== Protein tyrosine phosphatase type IVA 2 (Ptp4a2) in Rattus norvegicus [Q6P9X4] ==

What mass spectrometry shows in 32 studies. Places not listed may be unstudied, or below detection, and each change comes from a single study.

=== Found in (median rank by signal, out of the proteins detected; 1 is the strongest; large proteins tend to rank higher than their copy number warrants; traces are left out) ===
  cerebral cortex  #1600 of 3900 (1 study)
  thymus  #1800 of 3800 (1 study)
  INS-1E cells  #3000 of 10000 (1 study)
  kidney  #2400 of 6200 (2 studies, 2000 to 2800)
  spinal cord  #2300 of 5500 (4 studies, 130 to 3700)
  glomerulus  #2500 of 6200 (1 study)
  INS-1 832/13 cells  #1900 of 3200 (1 study)
  frontal cortex  #2900 of 6700 (1 study)
  R28 cells  #2300 of 4200 (1 study)
  heart  #3000 of 6400 (3 studies, 2800 to 3500)
  heart left ventricle  #2200 of 3300 (2 studies, 2100 to 2300)
  neurointermediate lobe of pituitary  #3300 of 7400 (2 studies, 2700 to 3800)
  lung  #3300 of 7600 (2 studies, 3000 to 3700)
  cerebellum molecular layer  #2800 of 5100 (1 study)
  hippocampus  #2800 of 4800 (5 studies, 1800 to 4600)
  cardiomyocytes  #2600 of 4000 (1 study)
  right atrium  #3200 of 5700 (1 study)
  INS-1 cells  #3100 of 5000 (1 study)
  medial amygdala  #2900 of 4500 (1 study)
  kidney tubules  #3500 of 5900 (1 study)
  left atrium  #3500 of 5600 (1 study)
  left ventricle  #3500 of 5400 (1 study)
  cerebellar white matter  #3400 of 4900 (1 study)
  right ventricle  #3600 of 5300 (1 study)
  bone marrow mesenchymal stromal cells  #5000 of 7300 (1 study)

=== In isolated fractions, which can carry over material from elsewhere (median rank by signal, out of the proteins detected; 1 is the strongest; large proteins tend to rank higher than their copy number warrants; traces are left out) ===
  INS-1E cells, nucleus  #2500 of 9300 (1 study)
  INS-1E cells, membranes  #2600 of 9300 (1 study)

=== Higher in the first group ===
  membrane-enriched fraction of rat L6 myoblast cell line differentiated into myotubes | 3 days of differentiation vs undifferentiated myoblasts | 1.3x (n=3)
  membrane-enriched fraction of rat L6 myoblast cell line differentiated into myotubes | 7-day myotubes vs undifferentiated myoblasts | 1.4x (n=3)

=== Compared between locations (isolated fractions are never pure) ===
  Rattus norvegicus INS-1E cells | cytoplasm vs total lysate | 1.8x lower (n=3)
  Rattus norvegicus | tubules vs glomeruli, after ex vivo perifusion | 2.7x lower (n=3)
  Rattus norvegicus | testis vs kidney | 1.8x lower (n=4)